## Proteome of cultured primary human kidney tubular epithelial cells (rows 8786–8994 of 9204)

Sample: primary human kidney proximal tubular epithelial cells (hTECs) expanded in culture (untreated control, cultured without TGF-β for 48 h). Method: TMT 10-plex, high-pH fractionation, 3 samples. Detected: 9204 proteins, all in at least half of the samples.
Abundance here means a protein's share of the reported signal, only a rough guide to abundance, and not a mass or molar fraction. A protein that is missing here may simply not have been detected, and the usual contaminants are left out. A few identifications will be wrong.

ZNF184, Zinc finger protein 184 [Q99676] | 1.9 ppm
PRICKLE3, Prickle planar cell polarity protein 3 [O43900] | 1.9 ppm
INO80C, INO80 complex subunit C [M0R3E2] | 1.9 ppm
DEF6, Differentially expressed in FDCP 6 homolog [Q9H4E7] | 1.9 ppm
SAYSD1, SAYSvFN domain-containing protein 1 [Q9NPB0] | 1.9 ppm
ZNF276, Zinc finger protein 276 [Q8N554] | 1.9 ppm
PANK1, Pantothenate kinase 1 [Q8TE04] | 1.9 ppm
MTMR11, Myotubularin-related protein 11 [A4FU01] | 1.9 ppm
NATD1, Protein NATD1 [Q8N6N6] | 1.9 ppm
CALB2, Calretinin [H3BN14] | 1.9 ppm
NUSAP1, Nucleolar and spindle-associated protein 1 [Q9BXS6] | 1.9 ppm
NOX4, NADPH oxidase 4 [E9PPP2] | 1.9 ppm
KIF27, Kinesin-like protein KIF27 [Q86VH2] | 1.9 ppm
SHROOM1, Protein Shroom1 [A6NN40] | 1.9 ppm
ACVR2A, Activin receptor type-2A [P27037] | 1.9 ppm
FLYWCH1, FLYWCH-type zinc finger-containing protein 1 [Q4VC44] | 1.9 ppm
SLC22A2, Solute carrier family 22 member 2 [O15244] | 1.9 ppm
AFDN, Afadin [P55196] | 1.9 ppm
KPNA5, Importin subunit alpha-6 [O15131] | 1.9 ppm
MAP3K1, Mitogen-activated protein kinase kinase kinase 1 [Q13233] | 1.8 ppm
PHLDB3, Pleckstrin homology-like domain family B member 3 [Q6NSJ2] | 1.8 ppm
PABPN1, Polyadenylate-binding protein 2 [Q86U42] | 1.8 ppm
ZBED1, E3 SUMO-protein ligase ZBED1 [O96006] | 1.8 ppm
MLLT10, Protein AF-10 [P55197] | 1.8 ppm
SKA2, Spindle and kinetochore-associated protein 2 [J3KSP0] | 1.8 ppm
PHKG1, Phosphorylase b kinase gamma catalytic chain, skeletal muscle/heart isoform [F6VCX5] | 1.8 ppm
ATP6V1E2, V-type proton ATPase subunit E 2 [Q96A05] | 1.8 ppm
RAB3IP, Rab-3A-interacting protein [Q96QF0] | 1.8 ppm
NCAPH2, Condensin-2 complex subunit H2 [Q6IBW4] | 1.8 ppm
C2CD3, C2 domain-containing protein 3 [Q4AC94] | 1.8 ppm
RYR2, Ryanodine receptor 2 [Q92736] | 1.8 ppm
NALCN, Sodium leak channel NALCN [Q8IZF0] | 1.8 ppm
ATXN7L3B, Ataxin-7-like protein 3B [Q96GX2] | 1.8 ppm
RWDD2A, RWD domain-containing protein 2A [Q9UIY3] | 1.8 ppm
ODF2L, Outer dense fiber protein 2-like [H0YD68] | 1.8 ppm
MOSPD3, Motile sperm domain-containing protein 3 [O75425] | 1.8 ppm
TMEM177, Transmembrane protein 177 [Q53S58] | 1.8 ppm
CDKN1B, Cyclin-dependent kinase inhibitor 1B [H7C2T1] | 1.8 ppm
DCAF16, DDB1- and CUL4-associated factor 16 [Q9NXF7] | 1.8 ppm
FBXL4, F-box/LRR-repeat protein 4 [Q9UKA2] | 1.8 ppm
TULP4, Tubby-related protein 4 [Q9NRJ4] | 1.8 ppm
MEX3A, RNA-binding protein MEX3A [A1L020] | 1.8 ppm
TPPP, Tubulin polymerization-promoting protein [O94811] | 1.8 ppm
EEIG1, Early estrogen-induced gene 1 protein [Q5T9C2] | 1.8 ppm
SPTBN4, Spectrin beta chain, non-erythrocytic 4 [M0QZQ3] | 1.8 ppm
KLHDC2, Kelch domain-containing protein 2 [G3V3U8] | 1.8 ppm
ORMDL1, ORM1-like protein 1 [Q9P0S3] | 1.7 ppm
NCBP2AS2, Protein NCBP2AS2 [Q69YL0] | 1.7 ppm
CEP152, Centrosomal protein of 152 kDa [O94986] | 1.7 ppm
PRR3, Proline-rich protein 3 [P79522] | 1.7 ppm
PKIB, cAMP-dependent protein kinase inhibitor beta [Q9C010] | 1.7 ppm
HMMR, Hyaluronan mediated motility receptor [O75330] | 1.7 ppm
PCDHB5, Protocadherin beta-5 [Q9Y5E4] | 1.7 ppm
NUDT10, Diphosphoinositol polyphosphate phosphohydrolase 3-alpha [Q8NFP7] | 1.7 ppm
UQCC6, Ubiquinol-cytochrome c reductase complex assembly factor 6 [Q69YU5] | 1.7 ppm
CAMK4, Calcium/calmodulin-dependent protein kinase type IV [Q16566] | 1.7 ppm
ZNRF1, E3 ubiquitin-protein ligase ZNRF1 [H3BRB6] | 1.7 ppm
PLK1, Serine/threonine-protein kinase PLK1 [P53350] | 1.7 ppm
NFYA, Nuclear transcription factor Y subunit alpha [P23511] | 1.7 ppm
ZNF224, Zinc finger protein 224 [Q9NZL3] | 1.7 ppm
RAC3, Ras-related C3 botulinum toxin substrate 3 [P60763] | 1.7 ppm
MAFF, Transcription factor MafF [B0QY70] | 1.7 ppm
DCAF12, DDB1- and CUL4-associated factor 12 [X6RL26] | 1.7 ppm
ZNF408, Zinc finger protein 408 [Q9H9D4] | 1.7 ppm
KLHL4, Kelch-like protein 4 [Q9C0H6] | 1.7 ppm
MYH3, Myosin-3 [P11055] | 1.7 ppm
TMEM169, Transmembrane protein 169 [C9JZB1] | 1.7 ppm
HHAT, Protein-cysteine N-palmitoyltransferase HHAT [Q5VTY9] | 1.7 ppm
SDK2, Protein sidekick-2 [Q58EX2] | 1.7 ppm
BBS10, BBSome complex assembly protein BBS10 [Q8TAM1] | 1.7 ppm
CHPT1, Cholinephosphotransferase 1 [Q8WUD6] | 1.7 ppm
SLC5A6, Sodium-dependent multivitamin transporter [Q9Y289] | 1.7 ppm
NEU3, Sialidase-3 [Q9UQ49] | 1.7 ppm
CRCP, DNA-directed RNA polymerase III subunit RPC9 [O75575] | 1.7 ppm
GRB7, Growth factor receptor-bound protein 7 [Q14451] | 1.7 ppm
CNOT6L, CCR4-NOT transcription complex subunit 6-like [Q96LI5] | 1.7 ppm
SLC16A5, Monocarboxylate transporter 6 [J3QL40] | 1.7 ppm
INPP5J, Phosphatidylinositol 4,5-bisphosphate 5-phosphatase A [B4DF95] | 1.6 ppm
FBXO10, F-box only protein 10 [Q9UK96] | 1.6 ppm
CFAP418, Cilia- and flagella-associated protein 418 [Q96NL8] | 1.6 ppm
DGCR2, Integral membrane protein DGCR2/IDD [F6SYP7] | 1.6 ppm
RHOD, Rho-related GTP-binding protein RhoD [O00212] | 1.6 ppm
ZC3H12A, Endoribonuclease ZC3H12A [Q5D1E8] | 1.6 ppm
THAP4, Peroxynitrite isomerase THAP4 [Q8WY91] | 1.6 ppm
EPB41L4A, Band 4.1-like protein 4A [Q9HCS5] | 1.6 ppm
ATG4A, ATG4 autophagy related 4 homolog A (S. cerevisiae), isoform CRA_e [G5E979] | 1.6 ppm
LBH, Protein LBH [Q53QV2] | 1.6 ppm
ZNF846, Zinc finger protein 846 [Q147U1] | 1.6 ppm
ZBTB2, Zinc finger and BTB domain-containing protein 2 [Q8N680] | 1.6 ppm
ATAD2B, ATPase family AAA domain-containing protein 2B [Q9ULI0] | 1.6 ppm
EVA1B, Protein eva-1 homolog B [Q9NVM1] | 1.6 ppm
CDS1, Phosphatidate cytidylyltransferase 1 [Q92903] | 1.6 ppm
HSPB7, Heat shock 27kDa protein family, member 7 (Cardiovascular), isoform CRA_c [Q8N241] | 1.6 ppm
NAALADL2, Inactive N-acetylated-alpha-linked acidic dipeptidase-like protein 2 [A0A087WW67] | 1.6 ppm
ZDHHC16, Palmitoyltransferase [H0Y6E9] | 1.6 ppm
PCDHB3, Protocadherin beta-3 [Q9Y5E6] | 1.6 ppm
LRIG2, Leucine-rich repeats and immunoglobulin-like domains protein 2 [O94898] | 1.6 ppm
PCDHGA6, Protocadherin gamma-A6 [Q9Y5G7] | 1.6 ppm
FOXJ3, Forkhead box J3, isoform CRA_b [C9JVP0] | 1.6 ppm
N4BP3, NEDD4-binding protein 3 [O15049] | 1.6 ppm
CREB5, Cyclic AMP-responsive element-binding protein 5 [Q02930] | 1.6 ppm
GLT8D2, Glycosyltransferase 8 domain-containing protein 2 [Q9H1C3] | 1.6 ppm
SLC35F2, Solute carrier family 35 member F2 [Q8IXU6] | 1.6 ppm
PTPRU, Receptor-type tyrosine-protein phosphatase U [Q92729] | 1.6 ppm
RAP1GAP, Rap1 GTPase-activating protein 1 [F2Z357] | 1.6 ppm
CSDC2, Cold shock domain-containing protein C2 [Q9Y534] | 1.6 ppm
PIAS3, E3 SUMO-protein ligase PIAS3 [E9PHH8] | 1.6 ppm
ABHD14A-ACY1, Protein ABHD14A-ACY1 [C9JMV9] | 1.6 ppm
PRR16, Protein Largen [Q569H4] | 1.6 ppm
ZFP36L2, mRNA decay activator protein ZFP36L2 [P47974] | 1.6 ppm
RFX3, Transcription factor RFX3 [P48380] | 1.5 ppm
KDM4C, Lysine-specific demethylase 4C [Q9H3R0] | 1.5 ppm
ZNF274, Neurotrophin receptor-interacting factor homolog [Q96GC6] | 1.5 ppm
LURAP1, Leucine rich adaptor protein 1 [Q96LR2] | 1.5 ppm
EGFL7, Epidermal growth factor-like protein 7 [Q9UHF1] | 1.5 ppm
PPP1R35, Protein phosphatase 1 regulatory subunit 35 [Q8TAP8] | 1.5 ppm
ZNF705A, Zinc finger protein 705A [Q6ZN79] | 1.5 ppm
FLRT2, Leucine-rich repeat transmembrane protein FLRT2 [O43155] | 1.5 ppm
SLC12A5, Solute carrier family 12 member 5 [Q9H2X9] | 1.5 ppm
FAM50B, Protein FAM50B [Q9Y247] | 1.5 ppm
CAMTA2, Calmodulin-binding transcription activator 2 [O94983] | 1.5 ppm
UBN2, Ubinuclein-2 [Q6ZU65] | 1.5 ppm
FAM241A, Uncharacterized protein FAM241A [Q8N8J7] | 1.5 ppm
POP5, Ribonuclease P/MRP protein subunit POP5 [Q969H6] | 1.5 ppm
CDK19, Cyclin-dependent kinase 19 [Q9BWU1] | 1.5 ppm
SLC43A1, Large neutral amino acids transporter small subunit 3 [E9PJ68] | 1.5 ppm
PCGF3, Polycomb group RING finger protein 3 [Q3KNV8] | 1.5 ppm
PCDHGB3, Protocadherin gamma-B3 [Q9Y5G1] | 1.5 ppm
KIAA1549, UPF0606 protein KIAA1549 [Q9HCM3] | 1.5 ppm
BRI3, Membrane protein BRI3 [O95415] | 1.5 ppm
RGL3, Ral guanine nucleotide dissociation stimulator-like 3 [Q3MIN7] | 1.5 ppm
ZNG1A, Zinc-regulated GTPase metalloprotein activator 1A [Q9BRT8] | 1.5 ppm
KIF20A, Kinesin-like protein KIF20A [O95235] | 1.5 ppm
ZRANB1, Ubiquitin thioesterase ZRANB1 [Q9UGI0] | 1.5 ppm
ANAPC16, Anaphase-promoting complex subunit 16 [Q96DE5] | 1.5 ppm
ZNF639, Zinc finger protein 639 [Q9UID6] | 1.5 ppm
PARP16, Protein mono-ADP-ribosyltransferase PARP16 [Q8N5Y8] | 1.5 ppm
C15orf41, CDAN1-interacting nuclease 1 [H3BNF9] | 1.4 ppm
SMOX, Spermine oxidase [Q9NWM0] | 1.4 ppm
MKS1, Tectonic-like complex member MKS1 [Q9NXB0] | 1.4 ppm
PYGM, Glycogen phosphorylase, muscle form [P11217] | 1.4 ppm
BFAR, Bifunctional apoptosis regulator [H3BMP2] | 1.4 ppm
POLE4, DNA polymerase epsilon subunit 4 [Q9NR33] | 1.4 ppm
DCAF12L1, DDB1- and CUL4-associated factor 12-like protein 1 [Q5VU92] | 1.4 ppm
ZFP62, Zinc finger protein 62 homolog [Q8NB50] | 1.4 ppm
TMEM186, Transmembrane protein 186 [Q96B77] | 1.4 ppm
ZNF335, Zinc finger protein 335 [Q9H4Z2] | 1.4 ppm
C1orf109, Uncharacterized protein C1orf109 [V9GYI2] | 1.4 ppm
CCDC106, Coiled-coil domain-containing protein 106 [K7EMI9] | 1.4 ppm
ZSCAN21, Putative uncharacterized protein DKFZp686H10254 [G3V1M0] | 1.4 ppm
HOXB6, Homeobox protein Hox-B6 [P17509] | 1.4 ppm
ZNF414, Zinc finger protein 414 [Q96IQ9] | 1.4 ppm
MIER3, Mesoderm induction early response protein 3 [Q7Z3K6] | 1.4 ppm
RAB6C, Ras-related protein Rab-6C [Q9H0N0] | 1.4 ppm
C2CD4B, C2 calcium-dependent domain-containing protein 4B [A6NLJ0] | 1.4 ppm
COL5A3, Collagen alpha-3(V) chain [P25940] | 1.4 ppm
ACD, Adrenocortical dysplasia protein homolog [Q96AP0] | 1.4 ppm
PPM1L, Protein phosphatase 1L [Q5SGD2] | 1.4 ppm
SOX12, Transcription factor SOX-12 [O15370] | 1.4 ppm
KCNH1, Voltage-gated delayed rectifier potassium channel KCNH1 [O95259] | 1.4 ppm
STRA6, Receptor for retinol uptake STRA6 [Q9BX79] | 1.4 ppm
LGALS9, Galectin-9 [O00182] | 1.4 ppm
TMEM167B, Protein kish-B [Q9NRX6] | 1.4 ppm
FMN1, Formin-1 [Q68DA7] | 1.4 ppm
SNPH, Syntaphilin [O15079] | 1.4 ppm
B4GALT5, Beta-1,4-galactosyltransferase 5 [O43286] | 1.4 ppm
MAFK, Transcription factor MafK [O60675] | 1.4 ppm
EPC1, Enhancer of polycomb homolog 1 [Q9H2F5] | 1.4 ppm
FGFR2, Fibroblast growth factor receptor [D2CGD1] | 1.4 ppm
MYNN, Myoneurin [Q9NPC7] | 1.3 ppm
SRGN, Serglycin [P10124] | 1.3 ppm
DOT1L, Histone-lysine N-methyltransferase, H3 lysine-79 specific [Q8TEK3] | 1.3 ppm
ELL2, RNA polymerase II elongation factor ELL2 [O00472] | 1.3 ppm
ZBED6, Zinc finger BED domain-containing protein 6 [P86452] | 1.3 ppm
NARF, Nuclear prelamin A recognition factor [Q9UHQ1] | 1.3 ppm
ADORA1, Adenosine receptor A1 [A0A087X173] | 1.3 ppm
RADX, RPA-related protein RADX [Q6NSI4] | 1.3 ppm
SSBP2, Single-stranded DNA-binding protein 2 [D6RAC5] | 1.3 ppm
SARDH, Sarcosine dehydrogenase, mitochondrial [Q9UL12] | 1.3 ppm
ICA1L, Islet cell autoantigen 1-like protein [F8WBQ1] | 1.3 ppm
SHANK1, SH3 and multiple ankyrin repeat domains protein 1 [Q9Y566] | 1.3 ppm
HEPH, Hephaestin [E7ES21] | 1.3 ppm
S1PR3, Sphingosine 1-phosphate receptor 3 [Q99500] | 1.3 ppm
UFD1L, Ubiquitin fusion degradation protein 1 homolog [C9J6N9] | 1.3 ppm
PDP2, [Pyruvate dehydrogenase [acetyl-transferring]]-phosphatase 2, mitochondrial [Q9P2J9] | 1.3 ppm
B9D2, B9 domain-containing protein 2 [Q9BPU9] | 1.3 ppm
JMJD7, Bifunctional peptidase and (3S)-lysyl hydroxylase JMJD7 [P0C870] | 1.3 ppm
PARP3, Protein mono-ADP-ribosyltransferase PARP3 [Q9Y6F1] | 1.3 ppm
TTC41P, Putative tetratricopeptide repeat protein 41 [Q6P2S7] | 1.3 ppm
SLC25A52, Solute carrier family 25 member 52 [I3L0B8] | 1.3 ppm
MZT2B, Mitotic-spindle organizing protein 2B [H7C173] | 1.3 ppm
KIF2C, Kinesin-like protein KIF2C [Q99661] | 1.3 ppm
LETM2, LETM1 domain-containing protein LETM2, mitochondrial [E9PMA4] | 1.3 ppm
LIPE, Hormone-sensitive lipase [M0QYP8] | 1.3 ppm
ZMAT5, Zinc finger matrin-type protein 5 [Q9UDW3] | 1.3 ppm
GDF15, Growth/differentiation factor 15 [Q99988] | 1.3 ppm
XPA, DNA repair protein complementing XP-A cells [P23025] | 1.3 ppm
TSEN15, tRNA-splicing endonuclease subunit Sen15 [E9PPN1] | 1.2 ppm
ZNF264, Zinc finger protein 264 [O43296] | 1.2 ppm
NDST2, Bifunctional heparan sulfate N-deacetylase/N-sulfotransferase 2 [S4R438] | 1.2 ppm
KLHL29, Kelch-like protein 29 [Q96CT2] | 1.2 ppm
MUTYH, Adenine DNA glycosylase [Q9UIF7] | 1.2 ppm
CEP120, Centrosomal protein of 120 kDa [Q8N960] | 1.2 ppm
HLA-H, Putative HLA class I histocompatibility antigen, alpha chain H [P01893] | 1.2 ppm
POTEKP, Putative beta-actin-like protein 3 [Q9BYX7] | 1.2 ppm
ZNF189, Zinc finger protein 189 [O75820] | 1.2 ppm
ZNF805, Zinc finger protein 805 [Q5CZA5] | 1.2 ppm
KIF21B, Kinesin-like protein KIF21B [O75037] | 1.2 ppm
RAP1GAP2, Rap1 GTPase-activating protein 2 [Q684P5] | 1.2 ppm